Title: Plasma energy metabolites in CT26 tumor-bearing mice given BST204 (100 mg/kg) with 5-fluorouracil

Mice with CT26 colon tumours all received 5-fluorouracil; one group was also given BST204, an orally administered ginseng-derived preparation studied against chemotherapy-related fatigue and cachexia, at 100 mg/kg in two five-day cycles. Plasma from the combination group was compared with plasma from mice given 5-fluorouracil alone at day 11.

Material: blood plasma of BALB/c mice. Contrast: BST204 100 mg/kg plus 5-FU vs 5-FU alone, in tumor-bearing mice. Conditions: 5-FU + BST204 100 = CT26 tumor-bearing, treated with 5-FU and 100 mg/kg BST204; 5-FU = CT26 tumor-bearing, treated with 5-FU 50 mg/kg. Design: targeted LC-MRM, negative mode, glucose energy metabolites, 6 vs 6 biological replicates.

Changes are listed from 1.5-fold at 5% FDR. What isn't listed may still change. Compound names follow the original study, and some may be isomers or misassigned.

Of 17 compounds compared, 7 were higher and none lower in “5-FU + BST204 100” than in “5-FU”.

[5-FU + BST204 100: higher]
Citric acid: 3.5×; Fumaric acid: 2.7×; Succinic acid: 2.2×; 6-Phosphogluconic acid: 1.9×; Glucose: 1.8×; Fructose 1,6-bisphosphate: 1.7×; Sedoheptulose 7-phosphate: 1.7×.

Citrate, fumarate and succinate from the TCA cycle rise together with glucose, fructose 1,6-bisphosphate and the pentose phosphate intermediates 6-phosphogluconate and sedoheptulose 7-phosphate. Untreated mice, with or without tumours, carry these metabolites at higher levels than mice given 5-fluorouracil alone, so the co-treated mice move toward the untreated state.